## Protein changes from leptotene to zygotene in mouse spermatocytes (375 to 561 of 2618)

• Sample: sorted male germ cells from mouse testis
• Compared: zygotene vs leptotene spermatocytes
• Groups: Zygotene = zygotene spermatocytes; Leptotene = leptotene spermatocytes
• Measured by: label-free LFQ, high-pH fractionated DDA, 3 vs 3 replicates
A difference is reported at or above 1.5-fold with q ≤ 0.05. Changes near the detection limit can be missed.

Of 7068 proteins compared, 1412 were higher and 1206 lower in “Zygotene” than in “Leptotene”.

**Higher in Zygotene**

| gene | accession | protein name | factor | consistent replicates |
| --- | --- | --- | --- | --- |
| Hsf2bp | Q9D4G2 | Heat shock factor 2-binding protein | 5.2x | 3/3 |
| Tmem230 | Q8CIB6 | Transmembrane protein 230 | 5.2x | 3/3 |
| Galns | Q571E4 | N-acetylgalactosamine-6-sulfatase | 5.2x | 3/3 |
| Pdzd8 | B9EJ80 | PDZ domain-containing protein 8 | 5.1x | 3/3 |
| Maoa | Q64133 | Amine oxidase [flavin-containing] A | 5.1x | 3/3 |
| Cers2 | Q924Z4 | Ceramide synthase 2 | 5.1x | 3/3 |
| Mark1 | Q8VHJ5 | Serine/threonine-protein kinase MARK1 | 5x | 3/3 |
| Ccdc73 | Q8CDM4 | Coiled-coil domain-containing protein 73 | 5x | 3/3 |
| Lclat1 | Q3UN02 | Lysocardiolipin acyltransferase 1 | 4.9x | 3/3 |
| Hyls1 | Q9CXX0 | Centriolar and ciliogenesis-associated protein HYLS1 | 4.9x | 3/3 |
| Zmynd11 | Q8R5C8 | Zinc finger MYND domain-containing protein 11 | 4.9x | 3/3 |
| Q24JP4 | Q24JP4 | Uncharacterized protein C5orf47 homolog | 4.9x | 3/3 |
| Ccdc158 | Q8CDI6 | Coiled-coil domain-containing protein 158 | 4.9x | 3/3 |
| Syngr4 | Q9Z1L2 | Synaptogyrin-4 | 4.9x | 3/3 |
| B2m | P01887 | Beta-2-microglobulin | 4.9x | 3/3 |
| Cox15 | Q8BJ03 | Heme A synthase COX15 | 4.8x | 3/3 |
| Zhx1 | P70121 | Zinc fingers and homeoboxes protein 1 | 4.8x | 3/3 |
| Dnaaf4 | Q8R368 | Dynein axonemal assembly factor 4 | 4.8x | 3/3 |
| Alcam | Q61490 | CD166 antigen | 4.8x | 3/3 |
| Rnf170 | Q8CBG9 | E3 ubiquitin-protein ligase RNF170 | 4.7x | 3/3 |
| Lamp2 | P17047 | Lysosome-associated membrane glycoprotein 2 | 4.7x | 3/3 |
| Sqstm1 | Q64337 | Sequestosome-1 | 4.7x | 3/3 |
| Edem2 | Q8BJT9 | ER degradation-enhancing alpha-mannosidase-like protein 2 | 4.7x | 3/3 |
| Clcn3 | P51791 | H(+)/Cl(-) exchange transporter 3 | 4.7x | 3/3 |
| Adam2 | Q60718 | Disintegrin and metalloproteinase domain-containing protein 2 | 4.6x | 3/3 |
| Znf541 | Q0GGX2 | Zinc finger protein 541 | 4.6x | 3/3 |
| Ccdc136 | Q3TVA9 | Coiled-coil domain-containing protein 136 | 4.6x | 3/3 |
| Myo5b | P21271 | Unconventional myosin-Vb | 4.6x | 3/3 |
| Zup1 | Q3T9Z9 | Zinc finger-containing ubiquitin peptidase 1 | 4.6x | 3/3 |
| Osbpl1a | Q91XL9 | Oxysterol-binding protein-related protein 1 | 4.6x | 3/3 |
| Psma8 | Q9CWH6 | Proteasome subunit alpha type-8 | 4.5x | 3/3 |
| Dgke | Q9R1C6 | Diacylglycerol kinase epsilon | 4.5x | 3/3 |
| Mterf4 | Q8BVN4 | Transcription termination factor 4, mitochondrial | 4.5x | 3/3 |
| Slc30a4 | O35149 | Probable proton-coupled zinc antiporter SLC30A4 | 4.5x | 3/3 |
| Alg8 | Q6P8H8 | Dolichyl pyrophosphate Glc1Man9GlcNAc2 alpha-1,3-glucosyltransferase | 4.5x | 3/3 |
| Setx | A2AKX3 | Probable helicase senataxin | 4.4x | 3/3 |
| Zbtb3 | Q91X45 | Zinc finger and BTB domain-containing protein 3 | 4.4x | 3/3 |
| Rab11fip2 | G3XA57 | Rab11 family-interacting protein 2 | 4.4x | 3/3 |
| Fam241a | Q9CZL2 | Uncharacterized protein FAM241A | 4.4x | 3/3 |
| Dhrsx | Q8VBZ0 | Polyprenol dehydrogenase | 4.4x | 3/3 |
| Abtb2 | Q7TQI7 | Ankyrin repeat and BTB/POZ domain-containing protein 2 | 4.4x | 3/3 |
| Fastk | Q9JIX9 | Fas-activated serine/threonine kinase | 4.3x | 3/3 |
| Golt1b | Q9CR60 | Vesicle transport protein GOT1B | 4.3x | 3/3 |
| Spo11 | Q9WTK8 | Meiotic recombination protein SPO11 | 4.3x | 3/3 |
| Prss50 | Q8BLH5 | Probable threonine protease PRSS50 | 4.2x | 3/3 |
| Spdya | Q5IBH7 | Speedy protein A | 4.2x | 3/3 |
| Snx11 | Q91WL6 | Sorting nexin-11 | 4.2x | 3/3 |
| Rnaset2b/Rnaset2a | C0HKG6 | Ribonuclease T2-B | 4.2x | 3/3 |
| Slc35a2 | Q9R0M8 | UDP-galactose translocator | 4.2x | 3/3 |
| Q8R092 | Q8R092 | Protein C1orf43 homolog | 4.2x | 3/3 |
| Fam151a | Q8QZW3 | Protein FAM151A | 4.1x | 3/3 |
| Snx14 | Q8BHY8 | Sorting nexin-14 | 4.1x | 3/3 |
| Cks2 | P56390 | Cyclin-dependent kinases regulatory subunit 2 | 4.1x | 3/3 |
| Syce2 | Q505B8 | Synaptonemal complex central element protein 2 | 4.1x | 3/3 |
| Pi4k2b | Q8CBQ5 | Phosphatidylinositol 4-kinase type 2-beta | 4.1x | 3/3 |
| Tmem177 | Q8BPE4 | Transmembrane protein 177 | 4.1x | 3/3 |
| Bbs1 | Q3V3N7 | BBSome complex member BBS1 | 4x | 3/3 |
| Iho1 | Q6PDM4 | Interactor of HORMAD1 protein 1 | 4x | 3/3 |
| Mtif2 | Q91YJ5 | Translation initiation factor IF-2, mitochondrial | 4x | 3/3 |
| Stk33 | Q924X7 | Serine/threonine-protein kinase 33 | 4x | 3/3 |
| Gpat4 | Q8K2C8 | Glycerol-3-phosphate acyltransferase 4 | 4x | 3/3 |
| Kash5 | Q80VJ8 | Protein KASH5 | 4x | 3/3 |
| Itm2b | O89051 | Integral membrane protein 2B | 4x | 3/3 |
| Cep295 | Q8BQ48 | Centrosomal protein of 295 kDa | 4x | 3/3 |
| Rfx8 | D3YU81 | DNA-binding protein RFX8 | 4x | 3/3 |
| Prss41 | Q920S2 | Serine protease 41 | 3.9x | 3/3 |
| Gcsh | Q91WK5 | Glycine cleavage system H protein, mitochondrial | 3.9x | 3/3 |
| Degs1 | O09005 | Sphingolipid delta(4)-desaturase DES1 | 3.9x | 3/3 |
| Dnajb9 | Q9QYI6 | DnaJ homolog subfamily B member 9 | 3.9x | 3/3 |
| Rcor1 | Q8CFE3 | REST corepressor 1 | 3.9x | 3/3 |
| Slc2a1 | P17809 | Solute carrier family 2, facilitated glucose transporter member 1 | 3.8x | 3/3 |
| Prr11 | Q8BHE0 | Proline-rich protein 11 | 3.8x | 3/3 |
| Klhl22 | Q99JN2 | Kelch-like protein 22 | 3.8x | 3/3 |
| Tex12 | Q9CR81 | Testis-expressed protein 12 | 3.8x | 3/3 |
| Tmbim6 | Q9D2C7 | Bax inhibitor 1 | 3.8x | 3/3 |
| Nfkb1 | P25799 | Nuclear factor NF-kappa-B p105 subunit | 3.8x | 2/2 |
| Xlr | P05531 | X-linked lymphocyte-regulated protein PM1 | 3.8x | 3/3 |
| Fxn | O35943 | Frataxin, mitochondrial | 3.8x | 3/3 |
| Cd82 | P40237 | CD82 antigen | 3.8x | 3/3 |
| H2-D1/H2-L | P01899 | H-2 class I histocompatibility antigen, D-B alpha chain | 3.8x | 3/3 |

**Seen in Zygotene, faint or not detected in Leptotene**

| symbol | accession | name | replicates detected |
| --- | --- | --- | --- |
| Actrt3 | Q8BXF8 | Actin-related protein T3 | 3/3 |
| Creld1 | Q91XD7 | Protein disulfide isomerase Creld1 | 3/3 |
| Slc22a21/Slc22a5 | Q9WTN6 | Solute carrier family 22 member 21 | 3/3 |
| Col1a2 | Q01149 | Collagen alpha-2(I) chain | 3/3 |
| Nav3 | Q80TN7 | Neuron navigator 3 | 3/3 |
| Cfap184 | Q9CR92 | Cilia- and flagella-associated protein 184 | 3/3 |
| Dnajc27 | Q8CFP6 | DnaJ homolog subfamily C member 27 | 3/3 |
| Zfp82 | Q6P9Y7 | Zinc finger protein 82 | 3/3 |
| Nab2 | Q61127 | NGFI-A-binding protein 2 | 3/3 |
| Pnma1 | Q8C1C8 | Paraneoplastic antigen Ma1 homolog | 3/3 |
| Egr1 | P08046 | Early growth response protein 1 | 3/3 |
| Prss21 | Q9JHJ7 | Testisin | 3/3 |
| Sh2d3c | Q9QZS8 | SH2 domain-containing protein 3C | 3/3 |
| Cfap43 | E9Q7R9 | Cilia- and flagella-associated protein 43 | 3/3 |
| Tmem191 | Q9JJB1 | Transmembrane protein 191 | 3/3 |
| Rilpl1 | Q9JJC6 | RILP-like protein 1 | 3/3 |
| Drc3 | Q9D5E4 | Dynein regulatory complex subunit 3 | 3/3 |
| Eno4 | Q8C042 | Enolase 4 | 3/3 |
| Fam170b | E9PXT9 | Protein FAM170B | 3/3 |
| Sppl2c | A2A6C4 | Signal peptide peptidase-like 2C | 3/3 |
| Nt5m | Q8VCE6 | 5'(3')-deoxyribonucleotidase, mitochondrial | 3/3 |
| MNCb-2990 | Q9JJ93 | Uncharacterized protein C14orf119 homolog | 3/3 |
| Rbpms | Q9WVB0 | RNA-binding protein with multiple splicing | 3/3 |
| Tekt4 | Q149S1 | Tektin-4 | 3/3 |
| Tapbp | Q9R233 | Tapasin | 3/3 |

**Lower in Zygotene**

| gene | accession | description | factor | consistent replicates |
| --- | --- | --- | --- | --- |
| Ipo8 | Q7TMY7 | Importin-8 | 5.1x | 3/3 |
| Eef2k | O08796 | Eukaryotic elongation factor 2 kinase | 5x | 3/3 |
| Camk1d | Q8BW96 | Calcium/calmodulin-dependent protein kinase type 1D | 4.9x | 3/3 |
| Arid3b | Q9Z1N7 | AT-rich interactive domain-containing protein 3B | 4.9x | 3/3 |
| Plcg2 | Q8CIH5 | 1-phosphatidylinositol 4,5-bisphosphate phosphodiesterase gamma-2 | 4.9x | 3/3 |
| Jade1 | Q6ZPI0 | Protein Jade-1 | 4.8x | 3/3 |
| Fnbp1l | Q8K012 | Formin-binding protein 1-like | 4.8x | 3/3 |
| Cimip4 | Q9D9J2 | Ciliary microtubule inner protein 4 | 4.8x | 3/3 |
| Prkcd | P28867 | Protein kinase C delta type | 4.8x | 3/3 |
| Dgcr8 | Q9EQM6 | Microprocessor complex subunit DGCR8 | 4.8x | 3/3 |
| Smc1a | Q9CU62 | Structural maintenance of chromosomes protein 1A | 4.8x | 3/3 |
| Fbxw8 | Q8BIA4 | F-box/WD repeat-containing protein 8 | 4.8x | 3/3 |
| Mon1a | Q6PDG8 | Vacuolar fusion protein MON1 homolog A | 4.7x | 2/2 |
| Tbx1 | P70323 | T-box transcription factor TBX1 | 4.6x | 3/3 |
| Ctsa | P16675 | Lysosomal protective protein | 4.6x | 3/3 |
| Fads2 | Q9Z0R9 | Acyl-CoA 6-desaturase | 4.6x | 3/3 |
| Trim26 | Q99PN3 | Tripartite motif-containing protein 26 | 4.5x | 3/3 |
| Mvb12a | Q78HU3 | Multivesicular body subunit 12A | 4.5x | 3/3 |
| Arid3a | Q62431 | AT-rich interactive domain-containing protein 3A | 4.5x | 3/3 |
| Ehmt1 | Q5DW34 | Histone-lysine N-methyltransferase EHMT1 | 4.5x | 3/3 |
| Rad54b | Q6PFE3 | DNA repair and recombination protein RAD54B | 4.4x | 3/3 |
| Drosha | Q5HZJ0 | Ribonuclease 3 | 4.4x | 3/3 |
| Zmat1 | Q3V0C1 | Zinc finger matrin-type protein 1 | 4.4x | 3/3 |
| Cdk4 | P30285 | Cyclin-dependent kinase 4 | 4.3x | 3/3 |
| Pfkfb2 | P70265 | 6-phosphofructo-2-kinase/fructose-2,6-bisphosphatase 2 | 4.3x | 3/3 |
| Prkd2 | Q8BZ03 | Serine/threonine-protein kinase D2 | 4.3x | 3/3 |
| Trim69 | Q80X56 | E3 ubiquitin-protein ligase TRIM69 | 4.3x | 3/3 |
| Prkx | Q922R0 | cAMP-dependent protein kinase catalytic subunit PRKX | 4.3x | 3/3 |
| Snx3 | O70492 | Sorting nexin-3 | 4.2x | 3/3 |
| Maob | Q8BW75 | Amine oxidase [flavin-containing] B | 4.2x | 3/3 |
| Uqcrh | P99028 | Cytochrome b-c1 complex subunit 6, mitochondrial | 4.2x | 3/3 |
| Casz1 | Q9CWL2 | Zinc finger protein castor homolog 1 | 4.1x | 2/2 |
| Msh3 | P13705 | DNA mismatch repair protein Msh3 | 4.1x | 3/3 |
| Ddx5 | Q61656 | Probable ATP-dependent RNA helicase DDX5 | 4.1x | 3/3 |
| Unk | Q8BL48 | RING finger protein unkempt homolog | 4.1x | 3/3 |
| Mei4 | Q8BRM6 | Meiosis-specific protein MEI4 | 4.1x | 3/3 |
| Nanp | Q9CPT3 | N-acylneuraminate-9-phosphatase | 4.1x | 3/3 |
| Rsl24d1 | Q99L28 | Probable ribosome biogenesis protein RLP24 | 4.1x | 3/3 |
| S100a4 | P07091 | Protein S100-A4 | 4.1x | 2/2 |
| Tle3 | Q08122 | Transducin-like enhancer protein 3 | 4.1x | 3/3 |
| Abca17 | E9PX95 | ATP-binding cassette sub-family A member 17 | 4.1x | 2/2 |
| Plekhg2 | Q6KAU7 | Pleckstrin homology domain-containing family G member 2 | 4x | 2/2 |
| Ahctf1 | Q8CJF7 | Protein ELYS | 4x | 3/3 |
| Ssbp3 | Q9D032 | Single-stranded DNA-binding protein 3 | 3.9x | 3/3 |
| Tpx2 | A2APB8 | Targeting protein for Xklp2 | 3.9x | 3/3 |
| Stk10 | O55098 | Serine/threonine-protein kinase 10 | 3.9x | 3/3 |
| Plod1 | Q9R0E2 | Procollagen-lysine,2-oxoglutarate 5-dioxygenase 1 | 3.9x | 3/3 |
| Trim71 | Q1PSW8 | E3 ubiquitin-protein ligase TRIM71 | 3.9x | 3/3 |
| Sirt6 | P59941 | NAD-dependent protein deacylase sirtuin-6 | 3.9x | 3/3 |
| Ggct | Q9D7X8 | Gamma-glutamylcyclotransferase | 3.9x | 3/3 |
| Pip4k2b | Q80XI4 | Phosphatidylinositol 5-phosphate 4-kinase type-2 beta | 3.9x | 3/3 |
| Cgn | P59242 | Cingulin | 3.8x | 3/3 |
| Nudt14 | Q9D142 | Uridine diphosphate glucose pyrophosphatase NUDT14 | 3.8x | 3/3 |
| Gpsm1 | Q6IR34 | G-protein-signaling modulator 1 | 3.8x | 3/3 |
| Gapdhs | Q64467 | Glyceraldehyde-3-phosphate dehydrogenase, testis-specific | 3.8x | 3/3 |
| Nisch | Q80TM9 | Nischarin | 3.8x | 3/3 |
| Nopchap1 | Q9CX66 | NOP protein chaperone 1 | 3.8x | 3/3 |
| Ttc9c | Q810A3 | Tetratricopeptide repeat protein 9C | 3.7x | 3/3 |
| Dennd5b | A2RSQ0 | DENN domain-containing protein 5B | 3.7x | 3/3 |
| Sdf2 | Q9DCT5 | Stromal cell-derived factor 2 | 3.7x | 3/3 |
| Fbh1 | Q8K2I9 | F-box DNA helicase 1 | 3.7x | 3/3 |
| Cdca2 | Q14B71 | Cell division cycle-associated protein 2 | 3.7x | 3/3 |
| Btf3 | Q64152 | Transcription factor BTF3 | 3.7x | 3/3 |
| Renbp | P82343 | N-acylglucosamine 2-epimerase | 3.7x | 3/3 |
| Fam193b | Q3U2K0 | Protein FAM193B | 3.6x | 3/3 |
| Znf512 | Q69Z99 | Zinc finger protein 512 | 3.6x | 3/3 |
| Shq1 | Q7TMX5 | Protein SHQ1 homolog | 3.6x | 3/3 |
| Plk1 | Q07832 | Serine/threonine-protein kinase PLK1 | 3.6x | 3/3 |
| Rimklb | Q80WS1 | Beta-citrylglutamate synthase B | 3.6x | 3/3 |
| Msi2 | Q920Q6 | RNA-binding protein Musashi homolog 2 | 3.6x | 3/3 |
| Hycc2 | Q8C729 | Hyccin 2 | 3.6x | 3/3 |
| Mpp1 | P70290 | 55 kDa erythrocyte membrane protein | 3.6x | 3/3 |
| Selenbp1/Selenbp2 | P17563 | Methanethiol oxidase | 3.5x | 3/3 |
| Blvrb | Q923D2 | Flavin reductase (NADPH) | 3.5x | 3/3 |
| Ephb4 | P54761 | Ephrin type-B receptor 4 | 3.5x | 3/3 |
| Wee1 | P47810 | Wee1-like protein kinase | 3.5x | 3/3 |
| Mgll | O35678 | Monoglyceride lipase | 3.5x | 2/2 |
| Map1b | P14873 | Microtubule-associated protein 1B | 3.5x | 3/3 |
| Wbp2 | P97765 | WW domain-binding protein 2 | 3.5x | 3/3 |

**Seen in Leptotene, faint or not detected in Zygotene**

| gene name | protein id | name | replicates detected |
| --- | --- | --- | --- |
| Dnai2 | A2AC93 | Dynein axonemal intermediate chain 2 | 3/3 |
| Spata16 | Q8C636 | Spermatogenesis-associated protein 16 | 3/3 |
| Lpcat1 | Q3TFD2 | Lysophosphatidylcholine acyltransferase 1 | 3/3 |